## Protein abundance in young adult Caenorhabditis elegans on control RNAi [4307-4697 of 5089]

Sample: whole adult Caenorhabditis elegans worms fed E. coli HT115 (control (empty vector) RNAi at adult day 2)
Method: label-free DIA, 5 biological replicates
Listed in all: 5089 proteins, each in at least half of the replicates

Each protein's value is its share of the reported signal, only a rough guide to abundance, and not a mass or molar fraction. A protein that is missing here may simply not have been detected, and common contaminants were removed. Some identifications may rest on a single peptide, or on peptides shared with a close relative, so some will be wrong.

| Rank | Gene name | Protein | Share (ppm) |
| --- | --- | --- | --- |
| 4307 | tre-1 | Trehalase | 11 |
| 4308 | alkb-8 | ALKylated DNA repair protein AlkB homolog | 11 |
| 4309 | CELE_F23F1.6 | Cationic amino acid transporter C-terminal domain-containing protein | 11 |
| 4310 | algn-11 | GDP-Man:Man(3)GlcNAc(2)-PP-Dol alpha-1,2-mannosyltransferase | 11 |
| 4311 | far-7 | Fatty Acid/Retinol binding protein | 11 |
| 4312 | fbxl-3 | Putative RNA-binding protein EEED8.10 | 11 |
| 4313 | CELE_F22F4.5 | DUF4265 domain-containing protein | 11 |
| 4314 | lpd-3 | LiPid Depleted | 11 |
| 4315 | CELE_ZK185.5 | Cation efflux protein cytoplasmic domain-containing protein | 11 |
| 4316 | CELE_F55F3.2 | Carboxylic ester hydrolase | 11 |
| 4317 | tiar-2 | TIA-1/TIAL RNA binding protein homolog | 11 |
| 4318 | CELE_F41E6.12 | DUF19 domain-containing protein | 11 |
| 4319 | acl-4 | ACyLtransferase-like | 10 |
| 4320 | acl-3 | ACyLtransferase-like | 10 |
| 4321 | efr-3 | Protein EFR3 homolog | 10 |
| 4322 | ham-3 | SWI/SNF chromatin-remodeling accessory subunit 1 | 10 |
| 4323 | spt-4 | Transcription elongation factor SPT4 | 10 |
| 4324 | C54E4.5 | Inositol oxygenase | 10 |
| 4325 | CELE_T20D3.3 | CHCH domain-containing protein | 10 |
| 4326 | arch-1 | Protein archease-like | 10 |
| 4327 | CELE_T16G1.4 | CHK kinase-like domain-containing protein | 10 |
| 4328 | CELE_F13H8.11 | Lipase_GDSL domain-containing protein | 10 |
| 4329 | C41A3.1 | Fatty acid synthase | 10 |
| 4330 | oga-1 | O-GlcNAc selective N-Acetyl-beta-D-glucosaminidase (O-GlcNAcase) | 10 |
| 4331 | ugt-9 | UDP-GlucuronosylTransferase | 10 |
| 4332 | ppk-1 | PIP Kinase | 10 |
| 4333 | scc-2 | Nipped-B-like protein scc-2 | 10 |
| 4334 | CELE_Y62H9A.5 | Conserved secreted protein | 10 |
| 4335 | grd-13 | GRounDhog (Hedgehog-like family) | 10 |
| 4336 | B0393.3 | F-box domain-containing protein | 10 |
| 4337 | tag-322 | Uncharacterized protein | 10 |
| 4338 | CELE_T10C6.6 | Major facilitator superfamily (MFS) profile domain-containing protein | 10 |
| 4339 | popl-1 | Ribonucleases P/MRP protein subunit popl-1 | 10 |
| 4340 | toc-1 | Similar to Transporter Of divalent Cations | 10 |
| 4341 | mel-46 | ATP-dependent RNA helicase | 10 |
| 4342 | CELE_T01E8.8 | BPTI/Kunitz inhibitor domain-containing protein | 10 |
| 4343 | ipla-3 | Intracelllar PhosphoLipase A family | 10 |
| 4344 | imp-3 | IntraMembrane Protease (IMPAS) family | 10 |
| 4345 | C49A9.2 | Telo_bind domain-containing protein | 10 |
| 4346 | chaf-2 | CHromatin Assembly Factor | 10 |
| 4347 | eea-1 | EEA1 | 10 |
| 4348 | trr-1 | Transcription-associated protein 1 | 10 |
| 4349 | CELE_ZK1248.11 | E3 SUMO-protein ligase NSE2 | 10 |
| 4350 | ssp-34 | Sperm-specific class P protein 34 | 10 |
| 4351 | CELE_Y110A7A.15 | Similarity | 10 |
| 4352 | pap-1 | Poly-A Polymerase | 10 |
| 4353 | let-611 | DNA-directed RNA polymerase III subunit RPC3 | 10 |
| 4354 | cpr-3 | Cathepsin B-like cysteine proteinase 3 | 10 |
| 4355 | CELE_Y54E10A.12 | PH domain-containing protein | 10 |
| 4356 | parp-2 | Poly [ADP-ribose] polymerase 2 | 10 |
| 4357 | CELE_Y41E3.1 | Sulfatase domain-containing protein | 10 |
| 4358 | C04C11.1 | SCP domain-containing protein | 10 |
| 4359 | CELE_Y105E8A.25 | DH domain-containing protein | 10 |
| 4360 | CELE_Y82E9BR.19 | F-box domain-containing protein | 10 |
| 4361 | CELE_T04C4.1 | UDENN FNIP1/2-type domain-containing protein | 10 |
| 4362 | CELE_T23G7.3 | G-patch domain-containing protein | 10 |
| 4363 | unc-73 | CRAL-TRIO domain-containing protein | 10 |
| 4364 | CELE_F55D12.2 | CRAL-TRIO domain-containing protein | 10 |
| 4365 | CELE_Y40B1B.8 | Solute carrier family 25 member 46 | 10 |
| 4366 | ssq-1 | Sperm-Specific family, class Q | 10 |
| 4367 | CELE_Y49E10.16 | Fungal lipase-type domain-containing protein | 10 |
| 4368 | C18D11.3 | Fcf2 domain-containing protein | 10 |
| 4369 | cdk-12 | Cyclin-dependent kinase 12 | 10 |
| 4370 | acs-21 | Fatty Acid CoA Synthetase family | 10 |
| 4371 | ttr-26 | TransThyretin-Related family domain | 10 |
| 4372 | CELE_Y48A6B.7 | CMP/dCMP-type deaminase domain-containing protein | 10 |
| 4373 | srr-4 | Serpentine Receptor, class R | 10 |
| 4374 | skr-17 | Skp1-related protein | 10 |
| 4375 | cec-1 | Chromo domain-containing protein cec-1 | 10 |
| 4376 | trpp-11 | TRansport Protein Particle | 10 |
| 4377 | erv-46 | Yeast ERV (ER to Golgi transport Vesicle protein) homolog | 10 |
| 4378 | ttc-7 | TeTratriCopeptide repeat domain protein related | 10 |
| 4379 | Y110A2AM.1 | Uncharacterized protein | 10 |
| 4380 | CELE_F18F11.1 | Peroxisomal membrane protein 4 | 10 |
| 4381 | tat-1 | Phospholipid-transporting ATPase tat-1 | 10 |
| 4382 | dpy-22 | Mediator of RNA polymerase II transcription subunit 12 | 10 |
| 4383 | clec-265 | C-type LECtin | 10 |
| 4384 | moc-3 | Adenylyltransferase and sulfurtransferase MOCS3 | 10 |
| 4385 | tut-2 | Cytoplasmic tRNA 2-thiolation protein 2 | 10 |
| 4386 | lmtr-3 | Late endosomal/lysosomal adaptor, Mapk (MAPK) and mToR (MTOR) activator homolog | 10 |
| 4387 | CELE_F55F8.9 | Zinc transporter ZIP3 | 10 |
| 4388 | CELE_ZC443.1 | NADP-dependent oxidoreductase domain-containing protein | 10 |
| 4389 | CELE_F13E9.1 | PX domain-containing protein | 10 |
| 4390 | swsn-3 | SWI/SNF nucleosome remodeling complex component | 10 |
| 4391 | dpy-28 | Condensin complex subunit 1 | 10 |
| 4392 | CELE_Y55F3BR.1 | ATP-dependent RNA helicase DDX1 | 10 |
| 4393 | CELE_M106.8 | MARVEL domain-containing protein | 10 |
| 4394 | CELE_T24B8.2 | Charged multivesicular body protein 7 | 10 |
| 4395 | CELE_F09F7.6 | Ferritin | 10 |
| 4396 | Y54E10BR.3 | RING-type E3 ubiquitin transferase | 10 |
| 4397 | cogc-1 | Conserved oligomeric Golgi complex subunit 1 | 10 |
| 4398 | hpo-11 | Protein kinase domain-containing protein | 10 |
| 4399 | CELE_K07A1.9 | Arginyl-tRNA--protein transferase 1 | 10 |
| 4400 | abts-2 | Anion transporter ABTS-2 | 10 |
| 4401 | ego-2 | Enhancer of Glp-One (Glp-1) | 9.9 |
| 4402 | mig-14 | Protein wntless homolog | 9.9 |
| 4403 | C08F8.2 | ATP-dependent RNA helicase SUV3 homolog, mitochondrial | 9.9 |
| 4404 | flh-1 | FLYWCH transcription factor 1 | 9.9 |
| 4405 | CELE_F23H11.4 | Rho-GAP domain-containing protein | 9.9 |
| 4406 | oaz-1 | Ornithine decarboxylase antizyme | 9.9 |
| 4407 | tag-307 | ApaG domain-containing protein | 9.9 |
| 4408 | capg-1 | Condensin complex subunit capg-1 | 9.9 |
| 4409 | CELE_Y48G10A.4 | INTegrator complex Subunit homolog | 9.9 |
| 4410 | avr-15 | Ig-like domain-containing protein | 9.9 |
| 4411 | CELE_M28.8 | Protein tweety homolog | 9.9 |
| 4412 | hch-1 | Zinc metalloproteinase nas-34 | 9.8 |
| 4413 | CELE_F25H8.1 | tRNA (guanine(9)-N(1))-methyltransferase | 9.8 |
| 4414 | CELE_Y105E8A.1 | Glutaredoxin domain-containing protein | 9.8 |
| 4415 | C01G10.7 | Citramalyl-CoA lyase, mitochondrial | 9.8 |
| 4416 | F26E4.3 | Uncharacterized peptidase C1-like protein F26E4.3 | 9.8 |
| 4417 | C39B5.6 | Glutamyl-tRNA(Gln) amidotransferase subunit B, mitochondrial | 9.8 |
| 4418 | mvb-12 | MVB (Yeast MultiVesicular Body sorting factor) related | 9.8 |
| 4419 | dcap-2 | m7GpppN-mRNA hydrolase dcap-2 | 9.8 |
| 4420 | CELE_F17C11.11 | Uncharacterized protein | 9.8 |
| 4421 | CELE_W04A4.5 | INTegrator complex Subunit homolog | 9.8 |
| 4422 | syp-1 | Synaptonemal complex protein SYP-1 | 9.7 |
| 4423 | pssy-1 | PhosphatidylSerine SYnthase | 9.7 |
| 4424 | moag-4 | Modifier of protein aggregation 4 | 9.7 |
| 4425 | gcc-2 | GRIP and coiled-coil domain-containing protein 2 | 9.7 |
| 4426 | flp-12 | FMRF-Like Peptide | 9.7 |
| 4427 | CELE_F55G1.6 | RING-CH-type domain-containing protein | 9.6 |
| 4428 | CELE_Y53C12A.10 | tRNA-uridine aminocarboxypropyltransferase 1 | 9.6 |
| 4429 | ccz-1 | Vacuolar fusion protein CCZ1 homolog | 9.6 |
| 4430 | clec-80 | C-type LECtin | 9.6 |
| 4431 | ssq-2 | Sperm-Specific family, class Q | 9.6 |
| 4432 | pmr-1 | Calcium-transporting ATPase | 9.6 |
| 4433 | ptr-23 | PaTched Related family | 9.6 |
| 4434 | cpsf-1 | Probable cleavage and polyadenylation specificity factor subunit 1 | 9.6 |
| 4435 | CELE_M01H9.3 | Expressed conserved protein | 9.6 |
| 4436 | zipt-7.2 | Zinc transporter zipt-7.2 | 9.6 |
| 4437 | C47D12.2 | Dymeclin | 9.6 |
| 4438 | hmg-5 | HMG box-containing protein 5 | 9.5 |
| 4439 | CELE_W09D6.4 | Secreted protein | 9.5 |
| 4440 | paqr-2 | Progestin and AdipoQ Receptor family | 9.5 |
| 4441 | CELE_F55A12.2 | Transmembrane protein | 9.4 |
| 4442 | col-71 | Cuticle collagen 71 | 9.4 |
| 4443 | Y110A2AR.1 | Receptor expression-enhancing protein | 9.4 |
| 4444 | cyk-1 | CYtoKinesis defect | 9.4 |
| 4445 | sec-6 | Exocyst complex component 3 | 9.4 |
| 4446 | dlc-2 | Probable dynein light chain 2, cytoplasmic | 9.4 |
| 4447 | CELE_T12A2.1 | Uncharacterized protein | 9.4 |
| 4448 | mak-2 | MAP kinase-activated protein kinase mak-2 | 9.3 |
| 4449 | hmp-1 | Alpha-catenin-like protein hmp-1 | 9.3 |
| 4450 | enu-3.2 | ENhancer of Uncoordination | 9.3 |
| 4451 | snet-1 | Protein snet-1 | 9.3 |
| 4452 | acl-9 | ACyLtransferase-like | 9.3 |
| 4453 | CELE_T25G3.3 | 60S ribosomal export protein NMD3 | 9.3 |
| 4454 | ntl-11 | NOT-Like (Yeast CCR4/NOT complex component) | 9.3 |
| 4455 | CELE_K10C2.12 | Ubiquitin-like domain-containing protein | 9.3 |
| 4456 | ulp-1 | Sentrin-specific protease | 9.3 |
| 4457 | syp-3 | Synaptonemal complex protein 3 | 9.2 |
| 4458 | mlc-6 | Myosin Light Chain | 9.2 |
| 4459 | etc-1 | E3 ubiquitin-protein ligase etc-1 | 9.2 |
| 4460 | CELE_Y56A3A.31 | SOSS complex subunit A homolog | 9.2 |
| 4461 | CELE_H06H21.11 | Uncharacterized protein | 9.2 |
| 4462 | cpsf-4 | Cleavage and Polyadenylation Specificity Factor | 9.2 |
| 4463 | CELE_Y119D3B.12 | LUC7 related splicing factor homolog | 9.2 |
| 4464 | CELE_T24C12.3 | Carbohydrate kinase PfkB domain-containing protein | 9.2 |
| 4465 | CELE_M05B5.4 | PhosphoLipase A2 Group | 9.2 |
| 4466 | CELE_F48E8.2 | E2F-associated phosphoprotein | 9.1 |
| 4467 | fut-6 | Alpha-(1,3)-fucosyltransferase fut-6 | 9.1 |
| 4468 | F09G2.8 | Probable phospholipase D F09G2.8 | 9.1 |
| 4469 | pcf-11 | Polyadenylation and cleavage factor homolog 11 | 9.1 |
| 4470 | fbxc-52 | F-box C protein | 9.1 |
| 4471 | CELE_ZC376.2 | Carboxylesterase type B domain-containing protein | 9 |
| 4472 | CELE_R11D1.10 | FYVE-type domain-containing protein | 9 |
| 4473 | C47G2.3 | Mitochondrial import inner membrane translocase subunit tim-22 | 9 |
| 4474 | fusm-2 | Mitochondrial elongation factor G2 | 9 |
| 4475 | hum-2 | Heavy chain, Unconventional Myosin | 9 |
| 4476 | mage-1 | Melanoma-Associated-antiGEn homolog | 9 |
| 4477 | cir-1 | CIR (Transcription factor CBF1 Interacting coRepressor) homolog | 9 |
| 4478 | CELE_F59A2.2 | Uncharacterized protein | 8.9 |
| 4479 | CELE_Y53C10A.6 | Uncharacterized protein | 8.9 |
| 4480 | egl-21 | Carboxypeptidase E | 8.9 |
| 4481 | CELE_F35E12.5 | CUB-like domain-containing protein | 8.9 |
| 4482 | snt-1 | Synaptotagmin-1 | 8.9 |
| 4483 | CELE_ZK813.2 | Neuropeptide-Like Protein | 8.9 |
| 4484 | tdc-1 | Tyrosine decarboxylase | 8.8 |
| 4485 | exoc-8 | EXOCyst component | 8.8 |
| 4486 | pig-1 | Maternal embryonic leucine zipper kinase | 8.8 |
| 4487 | noah-1 | NOmpA Homolog (Drosophila nompA: no mechanoreceptor potential A) | 8.8 |
| 4488 | catp-3 | Cation transporting ATPase | 8.8 |
| 4489 | CELE_F12E12.11 | DeHydrogenases, Short chain | 8.8 |
| 4490 | ccm-3 | Programmed cell death protein 10 homolog | 8.8 |
| 4491 | atx-3 | Ataxin-3 homolog | 8.8 |
| 4492 | CELE_T01H3.2 | Peroxin/Ferlin domain-containing protein | 8.8 |
| 4493 | vps-39 | Vacuolar protein sorting-associated protein 39 homolog | 8.8 |
| 4494 | CELE_T05B9.1 | Nuclear receptor domain-containing protein | 8.8 |
| 4495 | cpb-3 | Cytoplasmic polyadenylation element-binding protein 3 | 8.8 |
| 4496 | acs-2 | Fatty Acid CoA Synthetase family | 8.7 |
| 4497 | CELE_T07E3.3 | DSBA-like thioredoxin domain-containing protein | 8.7 |
| 4498 | CELE_T16G1.7 | CHK kinase-like domain-containing protein | 8.7 |
| 4499 | C55A6.3 | DeHydrogenases, Short chain | 8.7 |
| 4500 | lect-2 | Leukocyte cell-derived chemotaxin-2 homolog | 8.7 |
| 4501 | tlk-1 | Serine/threonine-protein kinase tousled-like 1 | 8.7 |
| 4502 | sup-17 | Disintegrin and metalloproteinase domain-containing protein 10 homolog | 8.7 |
| 4503 | mrck-1 | Serine/threonine-protein kinase mrck-1 | 8.6 |
| 4504 | nspd-2 | Nematode Specific Peptide family, group D | 8.6 |
| 4505 | dhhc-8 | Palmitoyltransferase | 8.6 |
| 4506 | CELE_W02D7.4 | aralkylamine N-acetyltransferase | 8.6 |
| 4507 | cdf-1 | Cation diffusion facilitator family protein 1 | 8.6 |
| 4508 | mtq-2 | MethylTransferase modifying glutamine (Q) | 8.6 |
| 4509 | kcmf-1 | E3 ubiquitin-protein ligase kcmf-1 | 8.6 |
| 4510 | denn-4 | DENN domain type RAB GEF | 8.6 |
| 4511 | C05D12.3 | EGF-like domain-containing protein | 8.5 |
| 4512 | bli-3 | Dual oxidase 1 | 8.5 |
| 4513 | apm-3 | AdaPtin, Mu/medium chain (Clathrin associated complex) | 8.5 |
| 4514 | C23H4.3 | Carboxylesterase type B domain-containing protein | 8.5 |
| 4515 | unc-64 | Syntaxin-1A homolog | 8.5 |
| 4516 | F54C8.1 | Probable 3-hydroxyacyl-CoA dehydrogenase F54C8.1 | 8.5 |
| 4517 | acbp-6 | Acyl-Coenzyme A Binding Protein | 8.4 |
| 4518 | CELE_Y62E10A.23 | Mediator complex subunit 9 | 8.4 |
| 4519 | fli-1 | Protein flightless-1 homolog | 8.4 |
| 4520 | tbc-1 | TBC (Tre-2/Bub2/Cdc16) domain family | 8.4 |
| 4521 | CELE_Y52B11A.3 | Cytochrome-b5 reductase | 8.4 |
| 4522 | larp-5 | LARP (RNA binding La related protein) homolog | 8.3 |
| 4523 | asp-17 | Aspartic protease 17 | 8.3 |
| 4524 | CELE_Y53G8AR.8 | ATP synthase subunit s-like protein | 8.3 |
| 4525 | let-504 | NF-kappa-B-activating protein C-terminal domain-containing protein | 8.3 |
| 4526 | tbc-2 | TBC (Tre-2/Bub2/Cdc16) domain family | 8.3 |
| 4527 | B0564.7 | RAP domain-containing protein | 8.2 |
| 4528 | CELE_F52B5.3 | Probable ATP-dependent RNA helicase spindle-E | 8.2 |
| 4529 | C01B10.9 | Bis(5'-adenosyl)-triphosphatase | 8.2 |
| 4530 | pir-1 | RNA/RNP complex-1-interacting phosphatase homolog | 8.2 |
| 4531 | acp-4 | ACid Phosphatase family | 8.2 |
| 4532 | nfx-1 | Transcriptional repressor NF-X1 homolog | 8.2 |
| 4533 | apb-3 | AP-3 complex subunit beta | 8.2 |
| 4534 | nas-20 | Zinc metalloproteinase nas-20 | 8.2 |
| 4535 | C47E12.2 | ADP/ATP translocase | 8.2 |
| 4536 | rad-50 | DNA repair protein rad-50 | 8.2 |
| 4537 | capg-2 | CAP-G condensin subunit | 8.2 |
| 4538 | CELE_F59A3.12 | MIF4G domain-containing protein | 8.2 |
| 4539 | cogc-3 | Conserved Oligomeric Golgi (COG) Component | 8.2 |
| 4540 | glna-2 | Putative glutaminase 2 | 8.2 |
| 4541 | sedl-1 | Probable trafficking protein particle complex subunit 2 | 8.1 |
| 4542 | lys-6 | LYSozyme | 8.1 |
| 4543 | comt-4 | Catechol-O-MethylTransferase family | 8.1 |
| 4544 | CELE_F26E4.4 | DNA-directed RNA polymerase III subunit RPC4 | 8.1 |
| 4545 | grl-7 | GRound-Like (Grd related) | 8.1 |
| 4546 | CELE_Y54G11A.9 | FeS cluster biogenesis domain-containing protein | 8.1 |
| 4547 | C50F4.6 | Cold-shock protein | 8.1 |
| 4548 | nep-1 | Neprilysin-1 | 8.1 |
| 4549 | acp-2 | ACid Phosphatase family | 8 |
| 4550 | CELE_T23B5.4 | Prokaryotic-type class I peptide chain release factors domain-containing protein | 8 |
| 4551 | cku-70 | Caenorhabditis KU | 8 |
| 4552 | CELE_F55C12.5 | SMP-LTD domain-containing protein | 8 |
| 4553 | zen-4 | Kinesin-like protein | 8 |
| 4554 | klp-19 | Kinesin-like protein klp-19 | 8 |
| 4555 | ora-1 | Onchocerca Related Antigen family | 8 |
| 4556 | ergo-1 | Piwi-like protein ergo-1 | 8 |
| 4557 | CELE_Y51F10.11 | Uncharacterized protein | 8 |
| 4558 | clec-67 | C-type LECtin | 8 |
| 4559 | bgal-1 | Beta-galactosidase | 8 |
| 4560 | CELE_K10D6.2 | Clc-like protein | 8 |
| 4561 | valv-1 | Cysteine-rich protein 1 | 7.9 |
| 4562 | B0303.11 | Solute carrier family 12 protein B0303.11 | 7.9 |
| 4563 | mat-2 | Anaphase-promoting complex subunit 1 | 7.9 |
| 4564 | ppt-1 | Palmitoyl-protein thioesterase 1 | 7.9 |
| 4565 | vps-34 | Phosphatidylinositol 3-kinase catalytic subunit type 3 | 7.9 |
| 4566 | CELE_W04B5.5 | non-specific serine/threonine protein kinase | 7.9 |
| 4567 | rbg-2 | Rab3 GTPase-activating protein regulatory subunit | 7.9 |
| 4568 | CELE_DY3.8 | SWEET sugar transporter | 7.9 |
| 4569 | acp-5 | ACid Phosphatase family | 7.9 |
| 4570 | T05H10.4 | Uncharacterized protein T05H10.4 | 7.9 |
| 4571 | CELE_Y62E10A.2 | Ribonuclease P protein subunit p20 | 7.9 |
| 4572 | sin-3 | Paired amphipathic helix protein sin-3 | 7.9 |
| 4573 | CELE_ZK484.3 | Histone H1 | 7.9 |
| 4574 | algn-12 | Dol-P-Man:Man(7)GlcNAc(2)-PP-Dol alpha-1,6-mannosyltransferase | 7.8 |
| 4575 | gpcp-2 | Putative glycerophosphocholine phosphodiesterase GPCPD1 homolog 2 | 7.8 |
| 4576 | perm-5 | PERMeable eggshell | 7.8 |
| 4577 | soap-1 | Sorting Of Apical Proteins | 7.8 |
| 4578 | efhd-1 | EF HanD calcium binding protein | 7.8 |
| 4579 | ckb-4 | Choline Kinase B | 7.8 |
| 4580 | knl-1 | Outer kinetochore KNL1 complex subunit knl-1 | 7.8 |
| 4581 | CELE_ZK795.1 | Kinase | 7.8 |
| 4582 | nra-1 | Nicotinic receptor-associated protein 1 | 7.8 |
| 4583 | unc-68 | Ryanodine receptor | 7.8 |
| 4584 | grd-6 | GRounDhog (Hedgehog-like family) | 7.7 |
| 4585 | C25H3.17 | PET117 cytochrome c oxidase chaperone | 7.7 |
| 4586 | gba-3 | Putative glucosylceramidase 3 | 7.7 |
| 4587 | CELE_H17B01.2 | Collagen alpha-5(IV) chain | 7.7 |
| 4588 | cyp-44A1 | Probable cytochrome P450 CYP44 | 7.7 |
| 4589 | CELE_T04H1.5 | G patch domain-containing protein 11 | 7.7 |
| 4590 | rpl-11.2 | Large ribosomal subunit protein uL5B | 7.7 |
| 4591 | CELE_T22B3.3 | Major sperm protein | 7.7 |
| 4592 | CELE_Y32F6B.1 | Solute carrier organic anion transporter family member | 7.6 |
| 4593 | tads-1 | Temporal Asymmetry between Division of Sister cells | 7.6 |
| 4594 | gad-3 | Probable aldehyde oxidase gad-3 | 7.6 |
| 4595 | swsn-9 | SWI/SNF nucleosome remodeling complex component | 7.6 |
| 4596 | let-526 | ARID domain-containing protein | 7.6 |
| 4597 | meg-1 | Protein meg-1 | 7.6 |
| 4598 | CELE_K07H8.2 | SLC41A/MgtE integral membrane domain-containing protein | 7.6 |
| 4599 | fbxa-156 | F-box A protein | 7.6 |
| 4600 | kbp-4 | KNL (Kinetochore null) Binding Protein | 7.5 |
| 4601 | CELE_F17B5.8 | Fuz_longin_1 domain-containing protein | 7.5 |
| 4602 | CELE_F43H9.4 | Glycine N-acyltransferase-like protein | 7.5 |
| 4603 | haf-7 | HAlF transporter (PGP related) | 7.5 |
| 4604 | wdr-48 | WD repeat-containing protein 48 homolog | 7.5 |
| 4605 | sec-15 | Exocyst complex component 6 | 7.5 |
| 4606 | CELE_W10D9.6 | Mediator of RNA polymerase II transcription subunit 21 | 7.5 |
| 4607 | C16C10.1 | Uncharacterized mitochondrial carrier C16C10.1 | 7.5 |
| 4608 | CELE_Y67D8A.2 | Phosphorylase b kinase regulatory subunit | 7.4 |
| 4609 | era-1 | Embryonic mRna (MRNA) Anterior | 7.4 |
| 4610 | fitm-2 | Acyl-coenzyme A diphosphatase FITM2 | 7.4 |
| 4611 | C55A1.6 | DUF148 domain-containing protein | 7.4 |
| 4612 | CELE_T24E12.5 | Regulator of Cold-induced Diapause | 7.4 |
| 4613 | lex-1 | Tat-binding homolog 7 | 7.4 |
| 4614 | ire-1 | Serine/threonine-protein kinase/endoribonuclease ire-1 | 7.4 |
| 4615 | par-6 | Partitioning defective protein 6 | 7.4 |
| 4616 | toca-1 | Transducer of Cdc42-dependent actin assembly protein 1 homolog | 7.3 |
| 4617 | ztf-4 | Zinc finger putative Transcription Factor family | 7.3 |
| 4618 | CELE_R13A5.10 | CMP/dCMP-type deaminase domain-containing protein | 7.3 |
| 4619 | CELE_H20E11.1 | CUB-like domain-containing protein | 7.3 |
| 4620 | CELE_M4.1 | FHA domain-containing protein | 7.3 |
| 4621 | set-9 | Histone-lysine N-methyltransferase set-9 | 7.3 |
| 4622 | sut-1 | SUppressor of Tau pathology | 7.3 |
| 4623 | CELE_Y77E11A.7 | SET domain-containing protein | 7.3 |
| 4624 | ctr-9 | RNA polymerase-associated protein CTR9 | 7.3 |
| 4625 | ced-7 | ABC transporter ced-7 | 7.3 |
| 4626 | CELE_T20G5.9 | Partner of Y14 and mago | 7.2 |
| 4627 | atg-9 | AuTophaGy (Yeast Atg homolog) | 7.2 |
| 4628 | taf-10 | Transcription initiation factor TFIID subunit 10 | 7.2 |
| 4629 | CELE_T05E12.3 | BTB domain-containing protein | 7.2 |
| 4630 | C50D2.8 | Luc7-like protein 3 | 7.2 |
| 4631 | rbg-1 | Rab3 GTPase-activating protein catalytic subunit | 7.2 |
| 4632 | CELE_T04F3.1 | Aminotransferase class I/classII large domain-containing protein | 7.2 |
| 4633 | ccnk-1 | Cyclin-like domain-containing protein | 7.2 |
| 4634 | mtm-6 | Phosphatidylinositol-3,5-bisphosphate 3-phosphatase MTMR6 | 7.2 |
| 4635 | ptc-3 | Protein patched homolog 3 | 7.2 |
| 4636 | CELE_Y48A6C.4 | Pre-rRNA-processing protein Ipi1 N-terminal domain-containing protein | 7.2 |
| 4637 | ZK632.2 | Uncharacterized protein ZK632.2 | 7.2 |
| 4638 | lin-13 | Zinc finger protein lin-13 | 7.2 |
| 4639 | rab-33 | Ras-related protein Rab-33 | 7.2 |
| 4640 | scav-2 | SCAVenger receptor (CD36 family) related | 7.2 |
| 4641 | C15F1.1 | Uncharacterized protein | 7.1 |
| 4642 | aqp-1 | AQuaPorin or aquaglyceroporin related | 7.1 |
| 4643 | swan-1 | Seven WD repeats, AN11 family | 7.1 |
| 4644 | CELE_K07A12.4 | Tr-type G domain-containing protein | 7.1 |
| 4645 | srdf-3 | Polyprenal reductase | 7.1 |
| 4646 | B0001.2 | Uncharacterized protein | 7.1 |
| 4647 | mbk-2 | Dual specificity tyrosine-phosphorylation-regulated kinase mbk-2 | 7.1 |
| 4648 | dpff-1 | Zinc finger protein dpff-1 | 7.1 |
| 4649 | math-23 | MATH (Meprin-associated Traf homology) domain containing | 7.1 |
| 4650 | B0507.2 | BRO1 domain-containing protein BROX homolog | 7.1 |
| 4651 | hil-3 | Histone H1.3 | 7.1 |
| 4652 | CELE_Y6B3B.5 | Putative inositol monophosphatase 3 | 7.1 |
| 4653 | CELE_Y17G9A.4 | Peptidase_M15_4 domain-containing protein | 7.1 |
| 4654 | ech-1.1 | Enoyl-CoA Hydratase | 7.1 |
| 4655 | lim-8 | LIM domain family | 7.1 |
| 4656 | lipl-1 | Lipase lipl-1 | 7.1 |
| 4657 | rfip-1 | Rab-11 Family Interacting-Protein | 7 |
| 4658 | CELE_F46B6.6 | Tr-type G domain-containing protein | 7 |
| 4659 | sym-1 | SYM-1 protein | 7 |
| 4660 | CELE_F23F1.4 | DUF7753 domain-containing protein | 7 |
| 4661 | CELE_Y106G6H.5 | DAO domain-containing protein | 7 |
| 4662 | C56C10.7 | Probable trafficking protein particle complex subunit 13 homolog | 7 |
| 4663 | snf-1 | Sodium: Neurotransmitter symporter Family | 7 |
| 4664 | B0024.4 | CUB_2 domain-containing protein | 7 |
| 4665 | maa-1 | Membrane Associated Acyl-CoA binding protein | 7 |
| 4666 | tmem-135 | Transmembrane protein 135 homolog | 7 |
| 4667 | cyb-3 | G2/mitotic-specific cyclin-B3 | 6.9 |
| 4668 | dcp-66 | Transcription factor dcp-66 | 6.9 |
| 4669 | CELE_F07C6.3 | DUF1793 domain-containing protein | 6.9 |
| 4670 | cyld-1 | CYLinDromatosis (Human disease gene) homolog | 6.9 |
| 4671 | nmad-1 | DNA N6-methyl adenine demethylase | 6.8 |
| 4672 | sfxn-5 | Sideroflexin-5 | 6.8 |
| 4673 | CELE_Y71H2AM.6 | DNA/pantothenate metabolism flavoprotein C-terminal domain-containing protein | 6.8 |
| 4674 | rbc-1 | RaBConnectin related | 6.8 |
| 4675 | CELE_F17C11.4 | OB domain-containing protein | 6.8 |
| 4676 | C50F4.4 | COMM domain-containing protein | 6.8 |
| 4677 | tdpt-1 | 5'-tyrosyl-DNA phosphodiesterase | 6.7 |
| 4678 | C45B2.6 | phospholipase A2 | 6.7 |
| 4679 | CELE_M18.3 | Asparagine synthetase domain-containing protein | 6.7 |
| 4680 | CELE_ZK688.11 | Transmembrane protein | 6.7 |
| 4681 | C28C12.12 | DUF4806 domain-containing protein | 6.7 |
| 4682 | C18E9.9 | MARVEL domain-containing protein | 6.7 |
| 4683 | gln-1 | GLutamiNe synthetase (Glutamate-ammonia ligase) | 6.7 |
| 4684 | CELE_K09H9.2 | Sister chromatid cohesion protein DCC1 | 6.7 |
| 4685 | CELE_Y73F8A.26 | Leprecan-like alpha-helical domain-containing protein | 6.6 |
| 4686 | igcm-3 | ImmunoGlobulin-like Cell adhesion Molecule family | 6.6 |
| 4687 | wapl-1 | Wings apart-like protein homolog 1 | 6.6 |
| 4688 | chs-1 | Chitin synthase chs-1 | 6.6 |
| 4689 | CELE_M01G5.1 | Casc1_N domain-containing protein | 6.6 |
| 4690 | CELE_Y57G11C.45 | Neuropeptide-Like Protein | 6.6 |
| 4691 | sel-2 | Putative neurobeachin homolog | 6.6 |
| 4692 | mtm-9 | Myotubularin-related protein 9 | 6.6 |
| 4693 | CELE_F25B4.5 | Pre-mRNA-processing factor 39 | 6.6 |
| 4694 | C33F10.12 | Phosphate carrier protein, mitochondrial | 6.6 |
| 4695 | CELE_F48E8.4 | MRH domain-containing protein | 6.6 |
| 4696 | moa-2 | Protein moa-2 | 6.6 |
| 4697 | cpn-2 | Transgelin | 6.6 |